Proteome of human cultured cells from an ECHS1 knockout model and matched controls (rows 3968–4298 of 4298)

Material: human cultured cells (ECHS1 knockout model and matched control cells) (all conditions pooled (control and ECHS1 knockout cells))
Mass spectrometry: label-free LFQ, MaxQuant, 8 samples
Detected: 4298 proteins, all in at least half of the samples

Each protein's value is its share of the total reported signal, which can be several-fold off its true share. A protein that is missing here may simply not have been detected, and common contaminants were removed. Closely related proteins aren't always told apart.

STC2, Stanniocalcin-2: 9.4 ppm, seen in 7 of 8
ABCG2, Broad substrate specificity ATP-binding cassette transporter ABCG2: 9.4 ppm, seen in 7 of 8
TBCC, Tubulin-specific chaperone C: 9.4 ppm
CBS, Cystathionine beta-synthase: 9.4 ppm, seen in 7 of 8
TASOR, Protein TASOR: 9.4 ppm, seen in 7 of 8
SELENON, Selenoprotein N: 9.4 ppm
DNAJB14, DnaJ homolog subfamily B member 14: 9.3 ppm, seen in 7 of 8
TP53BP2, Apoptosis-stimulating of p53 protein 2: 9.2 ppm
TOM1L1, TOM1-like protein 1: 9.2 ppm, seen in 7 of 8
IGFBP3, Insulin-like growth factor-binding protein 3: 9.2 ppm, seen in 4 of 8
ESF1, ESF1 homolog: 9.2 ppm, seen in 7 of 8
EXT2, Exostosin-2: 9.2 ppm, seen in 5 of 8
EPDR1, Mammalian ependymin-related protein 1: 9.2 ppm, seen in 6 of 8
SEC16A, Protein transport protein Sec16A: 9.2 ppm, seen in 5 of 8
ATP13A3, Polyamine-transporting ATPase 13A3: 9.2 ppm, seen in 5 of 8
MAP2K3, Dual specificity mitogen-activated protein kinase kinase 3: 9.2 ppm, seen in 6 of 8
SATB1/SATB2, DNA-binding protein SATB1: 9.2 ppm, seen in 4 of 8
MTMR1, Phosphatidylinositol-3-phosphate phosphatase MTMR1: 9.2 ppm
DHFR/DHFR2, Dihydrofolate reductase: 9.2 ppm, seen in 5 of 8
LMF2, Lipase maturation factor 2: 9.1 ppm, seen in 4 of 8
MAU2, MAU2 chromatid cohesion factor homolog: 9.1 ppm, seen in 7 of 8
GET4, Golgi to ER traffic protein 4 homolog: 9.1 ppm, seen in 6 of 8
AKAP13, A-kinase anchor protein 13: 9.1 ppm, seen in 6 of 8
OARD1, ADP-ribose glycohydrolase OARD1: 9.1 ppm, seen in 6 of 8
NF2, Merlin: 9 ppm, seen in 7 of 8
AMPD2, AMP deaminase 2: 9 ppm, seen in 7 of 8
XPNPEP1, Xaa-Pro aminopeptidase 1: 9 ppm, seen in 7 of 8
OSMR, Oncostatin-M-specific receptor subunit beta: 9 ppm, seen in 4 of 8
BRD1, Bromodomain-containing protein 1: 9 ppm
MOCS1, Molybdenum cofactor biosynthesis protein 1: 9 ppm, seen in 4 of 8
KIFC1, Kinesin-like protein KIFC1: 8.9 ppm, seen in 6 of 8
DHX16, Pre-mRNA-splicing factor ATP-dependent RNA helicase DHX16: 8.9 ppm
RAB38, Ras-related protein Rab-38: 8.9 ppm
VANGL1, Vang-like protein 1: 8.9 ppm
FAM20C, Extracellular serine/threonine protein kinase FAM20C: 8.9 ppm, seen in 4 of 8
RSRC2, Arginine/serine-rich coiled-coil protein 2: 8.9 ppm, seen in 6 of 8
SREBF2, Sterol regulatory element-binding protein 2: 8.8 ppm, seen in 7 of 8
CPS1, Carbamoyl-phosphate synthase [ammonia], mitochondrial: 8.8 ppm, seen in 4 of 8
ARHGEF7/ARHGEF6, Rho guanine nucleotide exchange factor 7: 8.8 ppm
CEP44, Centrosomal protein of 44 kDa: 8.8 ppm, seen in 5 of 8
BCAM, Basal cell adhesion molecule: 8.8 ppm, seen in 4 of 8
TENM3, Teneurin-3: 8.8 ppm, seen in 7 of 8
ULBP2/RAET1G/RAET1L, UL16-binding protein 2: 8.8 ppm, seen in 6 of 8
CIP2A, Protein CIP2A: 8.8 ppm, seen in 5 of 8
SNX14, Sorting nexin-14: 8.8 ppm
DOCK4, Dedicator of cytokinesis protein 4: 8.8 ppm, seen in 5 of 8
ZCCHC8, Zinc finger CCHC domain-containing protein 8: 8.7 ppm
NEU3, Sialidase-3: 8.7 ppm, seen in 7 of 8
TAF4, Transcription initiation factor TFIID subunit 4: 8.7 ppm, seen in 5 of 8
PIK3R1, Phosphatidylinositol 3-kinase regulatory subunit alpha: 8.7 ppm, seen in 6 of 8
STK38, Serine/threonine-protein kinase 38: 8.7 ppm, seen in 5 of 8
COMTD1, Catechol O-methyltransferase domain-containing protein 1: 8.7 ppm, seen in 5 of 8
NAA30, N-alpha-acetyltransferase 30: 8.7 ppm, seen in 6 of 8
GATD1, Glutamine amidotransferase-like class 1 domain-containing protein 1: 8.7 ppm
LONP2, Lon protease homolog 2, peroxisomal: 8.7 ppm
PGS1, CDP-diacylglycerol--glycerol-3-phosphate 3-phosphatidyltransferase, mitochondrial: 8.7 ppm, seen in 7 of 8
PCID2, PCI domain-containing protein 2: 8.6 ppm, seen in 5 of 8
GTPBP6, Putative GTP-binding protein 6: 8.6 ppm, seen in 4 of 8
NDC80, Kinetochore protein NDC80 homolog: 8.6 ppm
TRMT6, tRNA (adenine(58)-N(1))-methyltransferase non-catalytic subunit TRM6: 8.6 ppm, seen in 5 of 8
DDX20, Probable ATP-dependent RNA helicase DDX20: 8.6 ppm, seen in 7 of 8
CLYBL, Citramalyl-CoA lyase, mitochondrial: 8.6 ppm, seen in 5 of 8
PTPRS, Receptor-type tyrosine-protein phosphatase S: 8.6 ppm, seen in 6 of 8
CLSTN1, Calsyntenin-1: 8.6 ppm, seen in 6 of 8
KDM1B, Lysine-specific histone demethylase 2: 8.6 ppm, seen in 6 of 8
CCDC137, Coiled-coil domain-containing protein 137: 8.6 ppm, seen in 6 of 8
ZNF281, Zinc finger protein 281: 8.6 ppm, seen in 4 of 8
THUMPD1, THUMP domain-containing protein 1: 8.6 ppm, seen in 5 of 8
ACP2, Lysosomal acid phosphatase: 8.6 ppm, seen in 4 of 8
ABCG1, ATP-binding cassette sub-family G member 1: 8.5 ppm, seen in 4 of 8
LAMA1, Laminin subunit alpha-1: 8.5 ppm, seen in 7 of 8
FAHD2A, Oxaloacetate tautomerase FAHD2A, mitochondrial: 8.5 ppm, seen in 6 of 8
ALG11, GDP-Man:Man(3)GlcNAc(2)-PP-Dol alpha-1,2-mannosyltransferase: 8.5 ppm, seen in 5 of 8
EIF2B4, Translation initiation factor eIF2B subunit delta: 8.5 ppm, seen in 5 of 8
TMEM51, Transmembrane protein 51: 8.5 ppm, seen in 7 of 8
PRPF31, U4/U6 small nuclear ribonucleoprotein Prp31: 8.5 ppm, seen in 4 of 8
ANAPC1, Anaphase-promoting complex subunit 1: 8.4 ppm
HAUS4, HAUS augmin-like complex subunit 4: 8.4 ppm, seen in 7 of 8
IFNGR1, Interferon gamma receptor 1: 8.3 ppm, seen in 7 of 8
GOLGA3, Golgin subfamily A member 3: 8.3 ppm, seen in 6 of 8
GLCE, D-glucuronyl C5-epimerase: 8.3 ppm, seen in 4 of 8
TINAGL1, Tubulointerstitial nephritis antigen-like: 8.2 ppm, seen in 5 of 8
RNASEH2A, Ribonuclease H2 subunit A: 8.2 ppm, seen in 6 of 8
CDCA5, Sororin: 8.2 ppm, seen in 4 of 8
MACO1, Macoilin: 8.2 ppm, seen in 5 of 8
RB1CC1, RB1-inducible coiled-coil protein 1: 8.2 ppm, seen in 6 of 8
PGM3, Phosphoacetylglucosamine mutase: 8.2 ppm
VPS50, Syndetin: 8.2 ppm
C8orf33, UPF0488 protein C8orf33: 8.1 ppm, seen in 5 of 8
VIRMA, Protein virilizer homolog: 8.1 ppm, seen in 7 of 8
CNTNAP3B/CNTNAP3, Contactin-associated protein-like 3B: 8.1 ppm, seen in 6 of 8
RTL8C/RTL8A, Retrotransposon Gag-like protein 8C: 8 ppm, seen in 7 of 8
DCTN4, Dynactin subunit 4: 8 ppm, seen in 5 of 8
CCPG1, Cell cycle progression protein 1: 8 ppm, seen in 7 of 8
CLK3, Dual specificity protein kinase CLK3: 8 ppm, seen in 5 of 8
BEND3, BEN domain-containing protein 3: 7.9 ppm
STEAP2, Metalloreductase STEAP2: 7.9 ppm, seen in 4 of 8
GPRIN1, G protein-regulated inducer of neurite outgrowth 1: 7.9 ppm, seen in 4 of 8
ABTB3, Ankyrin repeat- and BTB/POZ domain-containing protein 3: 7.9 ppm, seen in 4 of 8
RASAL2/DAB2IP, Ras GTPase-activating protein nGAP: 7.8 ppm, seen in 5 of 8
TRIP4, Activating signal cointegrator 1: 7.8 ppm, seen in 6 of 8
CWF19L1, CWF19-like protein 1: 7.8 ppm
TPRKB, EKC/KEOPS complex subunit TPRKB: 7.8 ppm
ATP8B2, Phospholipid-transporting ATPase ID: 7.8 ppm, seen in 6 of 8
RHOBTB3, Rho-related BTB domain-containing protein 3: 7.8 ppm
ARFRP1, ADP-ribosylation factor-related protein 1: 7.8 ppm, seen in 4 of 8
PARN, Poly(A)-specific ribonuclease PARN: 7.8 ppm, seen in 6 of 8
TGM2, Protein-glutamine gamma-glutamyltransferase 2: 7.8 ppm, seen in 6 of 8
DDX49, Probable ATP-dependent RNA helicase DDX49: 7.8 ppm, seen in 7 of 8
CCM2, Cerebral cavernous malformations 2 protein: 7.8 ppm
PPDPF, Pancreatic progenitor cell differentiation and proliferation factor: 7.7 ppm, seen in 5 of 8
ATP11A, Phospholipid-transporting ATPase IH: 7.7 ppm, seen in 4 of 8
ECT2, Protein ECT2: 7.7 ppm, seen in 7 of 8
EOGT, EGF domain-specific O-linked N-acetylglucosamine transferase: 7.7 ppm
ABHD6, Monoacylglycerol lipase ABHD6: 7.7 ppm, seen in 4 of 8
L3HYPDH, Trans-3-hydroxy-L-proline dehydratase: 7.6 ppm, seen in 6 of 8
MYSM1, Deubiquitinase MYSM1: 7.6 ppm, seen in 5 of 8
OGFR, Opioid growth factor receptor: 7.6 ppm, seen in 4 of 8
MMP9, Matrix metalloproteinase-9: 7.6 ppm, seen in 4 of 8
TIGAR, Fructose-2,6-bisphosphatase TIGAR: 7.6 ppm, seen in 7 of 8
RNMT, mRNA cap guanine-N(7) methyltransferase: 7.5 ppm, seen in 7 of 8
CLIP1, CAP-Gly domain-containing linker protein 1: 7.5 ppm, seen in 7 of 8
INTS11, Integrator complex subunit 11: 7.5 ppm, seen in 6 of 8
PPIP5K2/PPIP5K1, Inositol hexakisphosphate and diphosphoinositol-pentakisphosphate kinase 2: 7.5 ppm
ATRN, Attractin: 7.5 ppm, seen in 7 of 8
ARHGAP4, Rho GTPase-activating protein 4: 7.5 ppm, seen in 6 of 8
USP20, Ubiquitin carboxyl-terminal hydrolase 20: 7.5 ppm, seen in 5 of 8
BOD1L1, Biorientation of chromosomes in cell division protein 1-like 1: 7.4 ppm, seen in 6 of 8
FAM234A, Protein FAM234A: 7.4 ppm, seen in 5 of 8
BUB1B, Mitotic checkpoint serine/threonine-protein kinase BUB1 beta: 7.4 ppm, seen in 4 of 8
COPG2, Coatomer subunit gamma-2: 7.4 ppm, seen in 6 of 8
ATG9A, Autophagy-related protein 9A: 7.3 ppm, seen in 7 of 8
MIS18BP1, Mis18-binding protein 1: 7.3 ppm, seen in 4 of 8
MPV17L2, Mpv17-like protein 2: 7.3 ppm
GMPPA, Mannose-1-phosphate guanylyltransferase regulatory subunit alpha: 7.2 ppm
RPF1, Ribosome production factor 1: 7.2 ppm, seen in 6 of 8
AKT1, RAC-alpha serine/threonine-protein kinase: 7.2 ppm
CENPH, Centromere protein H: 7.2 ppm, seen in 5 of 8
PARP2, Poly [ADP-ribose] polymerase 2: 7.2 ppm, seen in 5 of 8
PNPLA8, Calcium-independent phospholipase A2-gamma: 7.2 ppm
SLC9A1, Sodium/hydrogen exchanger 1: 7.1 ppm, seen in 5 of 8
VRK2, Serine/threonine-protein kinase VRK2: 7.1 ppm, seen in 5 of 8
TRHDE, Thyrotropin-releasing hormone-degrading ectoenzyme: 7.1 ppm, seen in 7 of 8
POLD1, DNA polymerase delta catalytic subunit: 7.1 ppm
ACTR10, Actin-related protein 10: 7.1 ppm, seen in 7 of 8
RBM33, RNA-binding protein 33: 7.1 ppm, seen in 4 of 8
SOX9/SOX18/SOX17/…, Transcription factor SOX-9: 7 ppm, seen in 4 of 8
GBF1, Golgi-specific brefeldin A-resistance guanine nucleotide exchange factor 1: 7 ppm
INO80, Chromatin-remodeling ATPase INO80: 7 ppm, seen in 6 of 8
NOP10, H/ACA ribonucleoprotein complex subunit 3: 7 ppm, seen in 4 of 8
BRMS1, Breast cancer metastasis-suppressor 1: 7 ppm, seen in 5 of 8
ST7, Suppressor of tumorigenicity 7 protein: 7 ppm, seen in 6 of 8
POLR3C, DNA-directed RNA polymerase III subunit RPC3: 7 ppm, seen in 5 of 8
ESRRA, Steroid hormone receptor ERR1: 6.9 ppm, seen in 6 of 8
PALLD, Palladin: 6.9 ppm, seen in 5 of 8
COL18A1, Collagen alpha-1(XVIII) chain: 6.8 ppm, seen in 4 of 8
SKIC3, Superkiller complex protein 3: 6.8 ppm, seen in 7 of 8
TAF10, Transcription initiation factor TFIID subunit 10: 6.7 ppm, seen in 5 of 8
SCAP, Sterol regulatory element-binding protein cleavage-activating protein: 6.7 ppm, seen in 7 of 8
PDCD2L, Programmed cell death protein 2-like: 6.7 ppm
YAF2, YY1-associated factor 2: 6.7 ppm, seen in 4 of 8
GALNT16, Polypeptide N-acetylgalactosaminyltransferase 16: 6.7 ppm, seen in 5 of 8
RNF185, E3 ubiquitin-protein ligase RNF185: 6.7 ppm, seen in 6 of 8
NHLRC2, NHL repeat-containing protein 2: 6.6 ppm, seen in 7 of 8
LOX, Protein-lysine 6-oxidase: 6.6 ppm, seen in 5 of 8
HEATR3, HEAT repeat-containing protein 3: 6.6 ppm, seen in 7 of 8
KATNA1, Katanin p60 ATPase-containing subunit A1: 6.6 ppm, seen in 5 of 8
GMDS, GDP-mannose 4,6 dehydratase: 6.5 ppm, seen in 6 of 8
PCNT, Pericentrin: 6.5 ppm, seen in 7 of 8
FTO, Alpha-ketoglutarate-dependent dioxygenase FTO: 6.5 ppm
TBC1D15, TBC1 domain family member 15: 6.5 ppm, seen in 5 of 8
NCAPD3, Condensin-2 complex subunit D3: 6.5 ppm, seen in 5 of 8
METTL13, eEF1A lysine and N-terminal methyltransferase: 6.5 ppm, seen in 7 of 8
EPN1, Epsin-1: 6.5 ppm, seen in 5 of 8
USP15, Ubiquitin carboxyl-terminal hydrolase 15: 6.4 ppm, seen in 6 of 8
INTS10, Integrator complex subunit 10: 6.4 ppm, seen in 5 of 8
B4GALT3, Beta-1,4-galactosyltransferase 3: 6.4 ppm, seen in 5 of 8
PANK4, 4'-phosphopantetheine phosphatase: 6.4 ppm, seen in 5 of 8
PARVB, Beta-parvin: 6.4 ppm, seen in 5 of 8
CRELD2, Protein disulfide isomerase CRELD2: 6.4 ppm, seen in 4 of 8
C17orf75, Protein Njmu-R1: 6.4 ppm, seen in 7 of 8
MRI1, Methylthioribose-1-phosphate isomerase: 6.4 ppm, seen in 5 of 8
NAA20, N-alpha-acetyltransferase 20: 6.3 ppm, seen in 5 of 8
RYBP, RING1 and YY1-binding protein: 6.3 ppm, seen in 5 of 8
RBM7, RNA-binding protein 7: 6.3 ppm, seen in 4 of 8
EPHB4/EPHB3, Ephrin type-B receptor 4: 6.3 ppm, seen in 5 of 8
INTS8, Integrator complex subunit 8: 6.2 ppm, seen in 6 of 8
WNT5A/WNT5B, Protein Wnt-5a: 6.2 ppm, seen in 5 of 8
MED23, Mediator of RNA polymerase II transcription subunit 23: 6.2 ppm, seen in 6 of 8
TYW1/TYW1B, S-adenosyl-L-methionine-dependent tRNA 4-demethylwyosine synthase TYW1: 6.2 ppm, seen in 4 of 8
HAUS6, HAUS augmin-like complex subunit 6: 6.1 ppm, seen in 6 of 8
DPF3, Zinc finger protein DPF3: 6.1 ppm, seen in 6 of 8
CUL5, Cullin-5: 6.1 ppm, seen in 5 of 8
GLB1L2, Beta-galactosidase-1-like protein 2: 6.1 ppm, seen in 6 of 8
HEXIM1, Protein HEXIM1: 6.1 ppm, seen in 6 of 8
PPP6R3, Serine/threonine-protein phosphatase 6 regulatory subunit 3: 6 ppm, seen in 4 of 8
MVD, Diphosphomevalonate decarboxylase: 5.9 ppm, seen in 5 of 8
B3GAT3, Galactosylgalactosylxylosylprotein 3-beta-glucuronosyltransferase 3: 5.9 ppm, seen in 5 of 8
DUSP12, Dual specificity protein phosphatase 12: 5.9 ppm, seen in 6 of 8
MED24, Mediator of RNA polymerase II transcription subunit 24: 5.9 ppm, seen in 6 of 8
NFRKB, Nuclear factor related to kappa-B-binding protein: 5.9 ppm, seen in 5 of 8
TMEM131, Transmembrane protein 131: 5.9 ppm, seen in 4 of 8
HUWE1, E3 ubiquitin-protein ligase HUWE1: 5.9 ppm, seen in 7 of 8
NQO1, NAD(P)H dehydrogenase [quinone] 1: 5.9 ppm, seen in 4 of 8
PTGR1, Prostaglandin reductase 1: 5.9 ppm
EPS15, Epidermal growth factor receptor substrate 15: 5.9 ppm, seen in 6 of 8
COPZ1, Coatomer subunit zeta-1: 5.9 ppm, seen in 5 of 8
HEG1, Protein HEG homolog 1: 5.8 ppm, seen in 5 of 8
RNF214, RING finger protein 214: 5.8 ppm, seen in 4 of 8
ALG12, Dol-P-Man:Man(7)GlcNAc(2)-PP-Dol alpha-1,6-mannosyltransferase: 5.8 ppm, seen in 5 of 8
MFGE8, Lactadherin: 5.8 ppm, seen in 7 of 8
PAG1, Phosphoprotein associated with glycosphingolipid-enriched microdomains 1: 5.7 ppm, seen in 4 of 8
PRKAB2, 5'-AMP-activated protein kinase subunit beta-2: 5.7 ppm, seen in 4 of 8
NUDT3, Diphosphoinositol polyphosphate phosphohydrolase 1: 5.7 ppm, seen in 4 of 8
EIPR1, EARP and GARP complex-interacting protein 1: 5.7 ppm, seen in 4 of 8
TUBB4A, Tubulin beta-4A chain: 5.7 ppm, seen in 4 of 8
KCTD15, BTB/POZ domain-containing protein KCTD15: 5.6 ppm
UBE4B, Ubiquitin conjugation factor E4 B: 5.6 ppm, seen in 5 of 8
VIPAS39, Spermatogenesis-defective protein 39 homolog: 5.6 ppm, seen in 4 of 8
YJU2, Splicing factor YJU2: 5.6 ppm, seen in 5 of 8
CCDC59, Thyroid transcription factor 1-associated protein 26: 5.6 ppm, seen in 4 of 8
CHSY1, Chondroitin sulfate synthase 1: 5.6 ppm, seen in 7 of 8
TRAPPC3, Trafficking protein particle complex subunit 3: 5.5 ppm, seen in 5 of 8
CDC73, Parafibromin: 5.5 ppm, seen in 5 of 8
ARL6, ADP-ribosylation factor-like protein 6: 5.5 ppm, seen in 7 of 8
MAN1A1, Mannosyl-oligosaccharide 1,2-alpha-mannosidase IA: 5.5 ppm, seen in 4 of 8
GSTM3, Glutathione S-transferase Mu 3: 5.5 ppm, seen in 4 of 8
MAPKAPK3/MAPKAPK2, MAP kinase-activated protein kinase 3: 5.5 ppm, seen in 5 of 8
SLC9A7, Sodium/hydrogen exchanger 7: 5.4 ppm, seen in 6 of 8
PPP2R5C, Serine/threonine-protein phosphatase 2A 56 kDa regulatory subunit gamma isoform: 5.4 ppm, seen in 5 of 8
THAP11, THAP domain-containing protein 11: 5.4 ppm, seen in 5 of 8
CHMP7, Charged multivesicular body protein 7: 5.4 ppm, seen in 6 of 8
TLCD4, TLC domain-containing protein 4: 5.4 ppm, seen in 4 of 8
LENG8, Leukocyte receptor cluster member 8: 5.3 ppm, seen in 5 of 8
STIM2, Stromal interaction molecule 2: 5.3 ppm, seen in 4 of 8
RRAGA/RRAGB, Ras-related GTP-binding protein A: 5.3 ppm, seen in 4 of 8
FERMT1, Fermitin family homolog 1: 5.3 ppm, seen in 4 of 8
HAT1, Histone acetyltransferase type B catalytic subunit: 5.3 ppm, seen in 4 of 8
ORC1, Origin recognition complex subunit 1: 5.3 ppm, seen in 4 of 8
PDGFRA, Platelet-derived growth factor receptor alpha: 5.3 ppm, seen in 4 of 8
GGT7, Glutathione hydrolase 7: 5.2 ppm, seen in 4 of 8
ABCB1, ATP-dependent translocase ABCB1: 5.1 ppm, seen in 4 of 8
CANT1, Soluble calcium-activated nucleotidase 1: 5.1 ppm, seen in 5 of 8
WASL, Actin nucleation-promoting factor WASL: 5.1 ppm, seen in 4 of 8
EDNRA, Endothelin-1 receptor: 5.1 ppm, seen in 4 of 8
NCAPG2, Condensin-2 complex subunit G2: 5 ppm, seen in 6 of 8
PCIF1, mRNA (2'-O-methyladenosine-N(6)-)-methyltransferase: 5 ppm, seen in 5 of 8
GTF2H3, General transcription factor IIH subunit 3: 5 ppm, seen in 4 of 8
PMS2, Mismatch repair endonuclease PMS2: 5 ppm, seen in 5 of 8
NOL8, Nucleolar protein 8: 5 ppm, seen in 5 of 8
GIT1, ARF GTPase-activating protein GIT1: 4.9 ppm, seen in 5 of 8
COL5A1, Collagen alpha-1(V) chain: 4.9 ppm, seen in 4 of 8
NEURL4, Neuralized-like protein 4: 4.9 ppm, seen in 5 of 8
HAUS3, HAUS augmin-like complex subunit 3: 4.9 ppm, seen in 5 of 8
MED4, Mediator of RNA polymerase II transcription subunit 4: 4.8 ppm, seen in 4 of 8
RBM34, RNA-binding protein 34: 4.8 ppm, seen in 4 of 8
SMS, Spermine synthase: 4.8 ppm, seen in 4 of 8
PBDC1, Protein PBDC1: 4.8 ppm, seen in 5 of 8
ASCC3, Activating signal cointegrator 1 complex subunit 3: 4.8 ppm, seen in 7 of 8
MTRF1, Peptide chain release factor 1, mitochondrial: 4.7 ppm, seen in 4 of 8
ATP13A2, Polyamine-transporting ATPase 13A2: 4.7 ppm, seen in 5 of 8
AVL9, Late secretory pathway protein AVL9 homolog: 4.6 ppm, seen in 4 of 8
RAB3GAP2, Rab3 GTPase-activating protein non-catalytic subunit: 4.6 ppm, seen in 6 of 8
GTF2B, Transcription initiation factor IIB: 4.6 ppm, seen in 4 of 8
LYRM2, LYR motif-containing protein 2: 4.5 ppm, seen in 4 of 8
PTK2, Focal adhesion kinase 1: 4.5 ppm, seen in 5 of 8
NHSL2, NHS-like protein 2: 4.5 ppm, seen in 5 of 8
FYCO1, FYVE and coiled-coil domain-containing protein 1: 4.5 ppm, seen in 4 of 8
TBC1D5, TBC1 domain family member 5: 4.4 ppm, seen in 4 of 8
ANAPC5, Anaphase-promoting complex subunit 5: 4.4 ppm, seen in 5 of 8
TADA3, Transcriptional adapter 3: 4.4 ppm, seen in 4 of 8
RPAP1, RNA polymerase II-associated protein 1: 4.4 ppm, seen in 5 of 8
EHMT1, Histone-lysine N-methyltransferase EHMT1: 4.3 ppm, seen in 4 of 8
CHPF, Chondroitin sulfate synthase 2: 4.3 ppm
EFL1, Elongation factor-like GTPase 1: 4.2 ppm, seen in 4 of 8
HERC5, E3 ISG15--protein ligase HERC5: 4.2 ppm, seen in 4 of 8
TARBP2, RISC-loading complex subunit TARBP2: 4.2 ppm, seen in 4 of 8
KIF13B/KIF13A, Kinesin-like protein KIF13B: 4.1 ppm, seen in 5 of 8
NBR1, Next to BRCA1 gene 1 protein: 4.1 ppm, seen in 4 of 8
URB2, Unhealthy ribosome biogenesis protein 2 homolog: 4.1 ppm, seen in 5 of 8
TGFBR2, TGF-beta receptor type-2: 4.1 ppm, seen in 4 of 8
BABAM2, BRISC and BRCA1-A complex member 2: 4.1 ppm, seen in 4 of 8
PFDN5, Prefoldin subunit 5: 4.1 ppm, seen in 4 of 8
DHRSX, Polyprenol dehydrogenase: 4 ppm, seen in 4 of 8
TMLHE, Trimethyllysine dioxygenase, mitochondrial: 4 ppm, seen in 4 of 8
CLCN3/CLCN4/CLCN5, H(+)/Cl(-) exchange transporter 3: 4 ppm, seen in 6 of 8
RBM12B, RNA-binding protein 12B: 4 ppm, seen in 4 of 8
RAD18, E3 ubiquitin-protein ligase RAD18: 3.9 ppm, seen in 4 of 8
NUDT6, Nucleoside diphosphate-linked moiety X motif 6: 3.9 ppm, seen in 4 of 8
CDCA2, Cell division cycle-associated protein 2: 3.9 ppm, seen in 4 of 8
STRN4, Striatin-4: 3.9 ppm, seen in 4 of 8
EIF2AK4, eIF-2-alpha kinase GCN2: 3.9 ppm, seen in 7 of 8
EXT1/EXTL1, Exostosin-1: 3.8 ppm, seen in 5 of 8
AGPAT3, 1-acyl-sn-glycerol-3-phosphate acyltransferase gamma: 3.8 ppm, seen in 6 of 8
SCML2, Sex comb on midleg-like protein 2: 3.7 ppm, seen in 6 of 8
TAF7, Transcription initiation factor TFIID subunit 7: 3.7 ppm, seen in 4 of 8
KIF21A, Kinesin-like protein KIF21A: 3.7 ppm, seen in 4 of 8
TIGD1, Tigger transposable element-derived protein 1: 3.7 ppm, seen in 5 of 8
MON2, Protein MON2 homolog: 3.6 ppm, seen in 5 of 8
PAM, Peptidyl-glycine alpha-amidating monooxygenase: 3.6 ppm, seen in 4 of 8
HSPA4L, Heat shock 70 kDa protein 4L: 3.6 ppm, seen in 4 of 8
TEX2, Testis-expressed protein 2: 3.5 ppm, seen in 6 of 8
GALNT10, Polypeptide N-acetylgalactosaminyltransferase 10: 3.5 ppm, seen in 5 of 8
KNOP1, Lysine-rich nucleolar protein 1: 3.5 ppm, seen in 4 of 8
GDAP2, Ganglioside-induced differentiation-associated protein 2: 3.4 ppm, seen in 5 of 8
ME1, NADP-dependent malic enzyme: 3.4 ppm, seen in 4 of 8
SHISA2, Protein shisa-2 homolog: 3.4 ppm, seen in 4 of 8
TBXAS1, Thromboxane-A synthase: 3.4 ppm, seen in 4 of 8
ENTPD6, Ectonucleoside triphosphate diphosphohydrolase 6: 3.3 ppm, seen in 4 of 8
KATNB1, Katanin p80 WD40 repeat-containing subunit B1: 3.3 ppm, seen in 4 of 8
MTMR12, Myotubularin-related protein 12: 3.3 ppm, seen in 5 of 8
VWA5A, von Willebrand factor A domain-containing protein 5A: 3.3 ppm, seen in 4 of 8
GRAMD1A, Protein Aster-A: 3.3 ppm, seen in 4 of 8
PIK3C3, Phosphatidylinositol 3-kinase catalytic subunit type 3: 3.3 ppm, seen in 4 of 8
WASHC5, WASH complex subunit 5: 3.3 ppm, seen in 5 of 8
HELLS, Lymphoid-specific helicase: 3.2 ppm, seen in 4 of 8
GNE, Bifunctional UDP-N-acetylglucosamine 2-epimerase/N-acetylmannosamine kinase: 3.2 ppm, seen in 4 of 8
GNB1L, Guanine nucleotide-binding protein subunit beta-like protein 1: 3.1 ppm, seen in 4 of 8
PRTFDC1, Phosphoribosyltransferase domain-containing protein 1: 3 ppm, seen in 4 of 8
MELTF, Melanotransferrin: 2.9 ppm, seen in 4 of 8
SNAPC1, snRNA-activating protein complex subunit 1: 2.8 ppm, seen in 4 of 8
GAK, Cyclin-G-associated kinase: 2.8 ppm, seen in 5 of 8
DCAKD, Dephospho-CoA kinase domain-containing protein: 2.7 ppm, seen in 4 of 8
EXTL2, Exostosin-like 2: 2.7 ppm, seen in 4 of 8
CDK12, Cyclin-dependent kinase 12: 2.7 ppm, seen in 4 of 8
LRP12, Low-density lipoprotein receptor-related protein 12: 2.6 ppm, seen in 4 of 8
TTI1, TELO2-interacting protein 1 homolog: 2.5 ppm, seen in 4 of 8
TOR4A, Torsin-4A: 2.4 ppm, seen in 4 of 8
SLC15A4, Solute carrier family 15 member 4: 2.1 ppm, seen in 4 of 8
LIG1, DNA ligase 1: 1.9 ppm, seen in 4 of 8
HIRA, Protein HIRA: 1.6 ppm, seen in 4 of 8